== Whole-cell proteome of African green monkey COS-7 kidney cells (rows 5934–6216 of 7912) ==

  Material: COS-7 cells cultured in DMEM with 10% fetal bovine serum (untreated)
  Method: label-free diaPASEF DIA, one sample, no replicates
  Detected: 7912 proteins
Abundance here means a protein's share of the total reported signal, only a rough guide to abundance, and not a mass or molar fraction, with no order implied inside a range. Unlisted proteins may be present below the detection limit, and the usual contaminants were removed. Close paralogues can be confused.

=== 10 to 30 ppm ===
Symbol,Protein
A0A0D9R871,CobW C-terminal domain-containing protein
A0A0D9RBT9,TAFII28-like protein domain-containing protein
A0A0D9S0F4,E3 ubiquitin-protein ligase XIAP
A0A0D9S142,Protein kinase domain-containing protein
A0A0D9S6T5,GB1/RHD3-type G domain-containing protein
A0A0D9S6V5,Uncharacterized protein
A0A0D9SDN0,Coiled-coil domain containing 71
ABCC3,ATP binding cassette subfamily C member 3
ABHD17B,Alpha/beta hydrolase domain-containing protein 17B
ABTB2,Ankyrin repeat and BTB/POZ domain-containing protein 2
ACAP2,"Arf-GAP with coiled-coil, ANK repeat and PH domain-containing protein"
ADCY6,Adenylate cyclase type 6
AEBP2,Zinc finger protein AEBP2
AGA,N(4)-(Beta-N-acetylglucosaminyl)-L-asparaginase
AKAP11,A-kinase anchoring protein 11
ALG9,Mannosyltransferase
ALKBH3,Alpha-ketoglutarate-dependent dioxygenase alkB homolog 3
ANTXR1,Anthrax toxin receptor 1
AP1G2,AP-1 complex subunit gamma
AP4E1,AP-4 complex subunit epsilon
AP5M1,AP-5 complex subunit mu-1
APEX2,DNA-(apurinic or apyrimidinic site) endonuclease
ARAP3,"ArfGAP with RhoGAP domain, ankyrin repeat and PH domain 3"
ARG2,Arginase
ARHGAP31,Rho GTPase activating protein 31
ARID3A,AT-rich interactive domain-containing protein 3
ARK2N,Arkadia (RNF111) N-terminal like PKA signaling regulator 2N
ARL14EP,ADP ribosylation factor like GTPase 14 effector protein
ARMCX4,Armadillo repeat containing X-linked 4
ARRB2,Beta-arrestin-2
ASB3,Ankyrin repeat and SOCS box protein 3
ATG101,Autophagy-related protein 101
ATP7A,Copper-transporting ATPase 1
ATP7B,Copper-transporting ATPase 2
ATR,Serine/threonine-protein kinase ATR
AVL9,AVL9 cell migration associated
BAG4,BAG family molecular chaperone regulator 4
BAP1,Ubiquitin carboxyl-terminal hydrolase
BCORL1,BCL6 corepressor like 1
BFAR,Bifunctional apoptosis regulator
BLOC1S3,Biogenesis of lysosome-related organelles complex 1 subunit 3
BMPR1A,receptor protein serine/threonine kinase
BNIP2,BCL2 interacting protein 2
BRD9,Bromodomain-containing protein 9
C12orf43,Protein CUSTOS
C1GALT1C1,C1GALT1 specific chaperone 1
C1orf131,Chromosome 1 open reading frame 131
C9orf72,C9orf72-SMCR8 complex subunit
CAMSAP3,Calmodulin regulated spectrin associated protein family member 3
CASP8AP2,CASP8-associated protein 2
CCDC92,Coiled-coil domain containing 92
CCP110,Centriolar coiled-coil protein 110
CCPG1,Cell cycle progression 1
CDH1,Cadherin-1
CDK8,Cyclin-dependent kinase 8
CENPN,Centromere protein N
CEP170B,Centrosomal protein 170B
CETN3,Centrin-3
CHPF,Hexosyltransferase
CLCN5,Chloride channel protein
CLN3,Battenin
COLEC12,Collectin-12
CPQ,Carboxypeptidase Q
CRTC2,CREB regulated transcription coactivator 2
CRYL1,L-gulonate 3-dehydrogenase
CSKMT,"Citrate synthase-lysine N-methyltransferase CSKMT, mitochondrial"
CTIF,CBP80/20-dependent translation initiation factor
CYB5R1,NADH-cytochrome b5 reductase
CYTH3,Cytohesin 3
DCLK2,Serine/threonine-protein kinase DCLK2
DENND5B,DENN domain containing 5B
DESI1,Desumoylating isopeptidase 1
DHRS13,Dehydrogenase/reductase SDR family member 13
DHX34,DExH-box helicase 34
DLX5,Distal-less homeobox 5
DMWD,"DM1 locus, WD repeat containing"
DMXL1,Dmx like 1
DONSON,DNA replication fork stabilization factor DONSON
DPP8,dipeptidyl-peptidase IV
DSC2,Desmocollin 2
DSN1,DSN1 component of MIS12 kinetochore complex
DYNLT3,Dynein light chain Tctex-type 3
EAF1,ELL associated factor 1
EEF1AKMT4,EEF1A lysine methyltransferase 4
EMSY,BRCA2-interacting transcriptional repressor EMSY
ENC1,Ectodermal-neural cortex 1
ERBB2,Receptor protein-tyrosine kinase
ERCC4,DNA repair endonuclease XPF
ESCO1,Establishment of sister chromatid cohesion N-acetyltransferase 1
EVI5L,Ecotropic viral integration site 5 like
EXOC6,Exocyst complex component
FAM83G,Family with sequence similarity 83 member G
FAM89A,Protein FAM89A
FBLN1,Fibulin-1
FBXL15,F-box/LRR-repeat protein 15
FBXO11,F-box only protein 11
FBXO21,F-box protein 21
FBXW9,F-box/WD repeat-containing protein 9
FCHO2,F-BAR domain only protein 2
FCSK,L-fucose kinase
FEM1A,Fem-1 homolog A
FERRY3,FERRY endosomal RAB5 effector complex subunit 3
FHIP1B,FTS- and Hook-interacting protein
FRMD4A,FERM domain containing 4A
FUT11,GDP-fucose protein O-fucosyltransferase
GEN1,Flap endonuclease GEN homolog 1
GGA1,"Golgi associated, gamma adaptin ear containing, ARF binding protein 1"
GID4,GID complex subunit 4 homolog
GINM1,Glycosylated integral membrane protein 1
GK,glycerol kinase
GOLGA1,Golgin subfamily A member 1
GPRASP2,G protein-coupled receptor associated sorting protein 2
GPS2,G protein pathway suppressor 2
GRK2,G protein-coupled receptor kinase
GRK6,G protein-coupled receptor kinase
GTPBP2,GTP-binding protein 2
GTSE1,G2 and S-phase expressed 1
HAUS1,HAUS augmin like complex subunit 1
HEATR5A,HEAT repeat-containing protein 5A
IL11,Interleukin-11
IMPACT,Protein IMPACT
INPP5F,Inositol polyphosphate-5-phosphatase F
INPPL1,"Phosphatidylinositol 3,4,5-trisphosphate 5-phosphatase 2"
IP6K1,Kinase
IREB2,Iron-responsive element-binding protein 2
ITFG1,Integrin alpha FG-GAP repeat containing 1
ITGA2,Integrin alpha-2
ITPRIP,"Inositol 1,4,5-trisphosphate receptor-interacting protein"
KANSL2,KAT8 regulatory NSL complex subunit 2
KANSL3,KAT8 regulatory NSL complex subunit 3
KBTBD2,Kelch repeat and BTB domain containing 2
KIAA1671,KIAA1671
KIF13A,Kinesin family member 13A
KIF7,Kinesin family member 7
KMT2D,Histone-lysine N-methyltransferase 2D
LAMB2,Laminin subunit beta-2
LARP1B,La ribonucleoprotein 1B
LGR4,Leucine-rich repeat-containing G-protein coupled receptor 4
LONP2,"Lon protease homolog 2, peroxisomal"
LOXL1,protein-lysine 6-oxidase
LRCH2,Leucine rich repeats and calponin homology domain containing 2
LRP12,Low-density lipoprotein receptor-related protein 12
LRRC1,Leucine-rich repeat-containing protein 1
LUM,Lumican
MAN2B2,Alpha-mannosidase
MAP2,Microtubule-associated protein
MAP3K11,mitogen-activated protein kinase kinase kinase
MAX,Protein max
MED26,Mediator of RNA polymerase II transcription subunit 26
MED8,Mediator of RNA polymerase II transcription subunit 8
MEX3D,Mex-3 RNA binding family member D
MGMT,Methylated-DNA--protein-cysteine methyltransferase
MIGA2,Mitoguardin 2
MLYCD,"Malonyl-CoA decarboxylase, mitochondrial"
MND1,Meiotic nuclear division protein 1 homolog
MOCS3,Adenylyltransferase and sulfurtransferase MOCS3
MOSPD2,Motile sperm domain-containing protein 2
MTFR1,Mitochondrial fission regulator
MTMR12,Myotubularin-related protein 12
MTMR4,"phosphatidylinositol-3,5-bisphosphate 3-phosphatase"
MTRF1,Mitochondrial translation release factor 1
MTX3,Metaxin
MYCBP2,E3 ubiquitin-protein ligase MYCBP2
NCOR1,Nuclear receptor corepressor 1
NFKBIE,NF-kappa-B inhibitor epsilon
NFRKB,Nuclear factor related to kappa-B-binding protein
NOPCHAP1,NOP protein chaperone 1
NOVA2,NOVA alternative splicing regulator 2
NR4A1,Nuclear receptor subfamily 4 group A member 1
NRCAM,Neuronal cell adhesion molecule
NUAK1,non-specific serine/threonine protein kinase
NUBPL,Iron-sulfur cluster transfer protein NUBPL
PATZ1,POZ/BTB and AT hook containing zinc finger 1
PCCA,"Propionyl-CoA carboxylase alpha chain, mitochondrial"
PCGF5,Polycomb group RING finger protein 5
PEX16,Peroxisomal membrane protein PEX16
PHAF1,Phagosome assembly factor 1
PHF20L1,PHD finger protein 20-like protein 1
PHKA1,Phosphorylase b kinase regulatory subunit
PIEZO1,Piezo type mechanosensitive ion channel component 1 (Er blood group)
PIGQ,Phosphatidylinositol glycan anchor biosynthesis class Q
PIK3R1,Phosphatidylinositol 3-kinase regulatory subunit alpha
PIP5K1C,Phosphatidylinositol-4-phosphate 5-kinase type 1 gamma
PITPNM1,Phosphatidylinositol transfer protein membrane associated 1
PJA2,RING-type E3 ubiquitin transferase
PLA2G7,Platelet-activating factor acetylhydrolase
PLPP6,Polyisoprenoid diphosphate/phosphate phosphohydrolase PLPP6
PLSCR1,Phospholipid scramblase
POGK,Pogo transposable element derived with KRAB domain
PPP2R5A,Serine/threonine-protein phosphatase 2A 56 kDa regulatory subunit
PPP4R3B,Protein phosphatase 4 regulatory subunit 3B
PPT2,Lysosomal thioesterase PPT2
PREPL,Prolyl endopeptidase
PRKAR1B,Protein kinase cAMP-dependent type I regulatory subunit beta
PRXL2C,Peroxiredoxin like 2C
PTPN2,protein-tyrosine-phosphatase
PTPRB,Receptor-type tyrosine-protein phosphatase beta
PXK,PX domain-containing protein kinase-like protein
QSOX1,Sulfhydryl oxidase
R3HDM1,R3H domain containing 1
R3HDM2,R3H domain containing 2
RAD9A,Cell cycle checkpoint control protein
RAP2A,Ras-related protein Rap-2
RC3H1,RING-type E3 ubiquitin transferase
RERE,Arginine-glutamic acid dipeptide repeats protein
RIC1,Guanine nucleotide exchange factor subunit RIC1
RNASEH2B,Ribonuclease H2 subunit B
RNF11,RING finger protein 11
RNF14,E3 ubiquitin-protein ligase RNF14
ROGDI,Protein rogdi homolog
RPAP2,RNA polymerase II subunit B1 CTD phosphatase RPAP2 homolog
RPS6KA5,Ribosomal protein S6 kinase
RSRC1,Arginine and serine rich coiled-coil 1
RTL1,Retrotransposon Gag like 1
SENP7,Sentrin-specific protease 7
SEPTIN5,Septin
SESN2,Sestrin 2
SETDB1,Histone-lysine N-methyltransferase SETDB1
SGO2,Shugoshin 2
SHFL,Shiftless antiviral inhibitor of ribosomal frameshifting
SLC19A1,Reduced folate transporter
SLC35B1,Solute carrier family 35 member B1
SLC35C1,Solute carrier family 35 member C1
SLC43A2,Large neutral amino acids transporter small subunit 4
SLC7A6,Y+L amino acid transporter 2
SMCR8,SMCR8-C9orf72 complex subunit
SMPD1,Sphingomyelin phosphodiesterase
SMYD2,N-lysine methyltransferase SMYD2
SNAP47,Synaptosomal-associated protein 47
SNRNP35,U11/U12 small nuclear ribonucleoprotein 35 kDa protein
SNX29,Sorting nexin 29
SP2,Transcription factor Sp2
SRD5A3,Polyprenal reductase
STK11,Serine/threonine-protein kinase STK11
STOML1,Stomatin-like protein 1
STX6,Syntaxin 6
SYNJ1,Synaptojanin-1
TAB1,TGF-beta activated kinase 1 (MAP3K7) binding protein 1
TAF5L,TAF5-like RNA polymerase II p300/CBP-associated factor-associated factor 65 kDa subunit 5L
TBC1D2B,TBC1 domain family member 2B
TENT2,Poly(A) RNA polymerase GLD2
THSD1,Thrombospondin type 1 domain containing 1
TINAGL1,Tubulointerstitial nephritis antigen like 1
TLCD3A,TLC domain containing 3A
TMEM102,Transmembrane protein 102
TMEM131,Transmembrane protein 131
TMEM231,Transmembrane protein 231
TMEM51,Transmembrane protein 51
TNFRSF10D,TNF receptor superfamily member 10d
TOR3A,Torsin-3A
TPGS1,Tubulin polyglutamylase complex subunit 1
TPRN,Taperin
TRAM2,Translocating chain-associated membrane protein
TRAPPC10,Trafficking protein particle complex subunit 10
TRAPPC2B,Trafficking protein particle complex subunit 2B
TRERF1,Transcriptional regulating factor 1
TRPM4,Transient receptor potential cation channel subfamily M member 4
TRPM7,non-specific serine/threonine protein kinase
TSPAN15,Tetraspanin
TTC17,Tetratricopeptide repeat protein 17
TYRO3,Tyrosine-protein kinase receptor TYRO3
UAP1L1,UDP-N-acetylhexosamine pyrophosphorylase-like protein 1
UBXN8,UBX domain-containing protein 8
UPRT,Uracil phosphoribosyltransferase homolog
USP34,Ubiquitin carboxyl-terminal hydrolase 34
USP54,ubiquitinyl hydrolase 1
VPS13D,Vacuolar protein sorting 13 homolog D
WDR35,WD repeat-containing protein 35
WDR53,WD repeat domain 53
WWC1,WW and C2 domain containing 1
WWP2,E3 ubiquitin-protein ligase
XRCC3,DNA repair protein
YJU2B,Probable splicing factor YJU2B
YPEL5,Protein yippee-like
ZC3H3,Zinc finger CCCH domain-containing protein 3
ZC3HAV1L,"Zinc finger CCCH-type containing, antiviral 1 like"
ZCCHC3,Zinc finger CCHC-type containing 3
ZNF184,Zinc finger protein 184
ZNF408,Zinc finger protein 408
ZNF451,E3 SUMO-protein ligase ZNF451
ZNF512B,Zinc finger protein 512B
ZNF574,Zinc finger protein 574
ZNF672,Zinc finger protein 672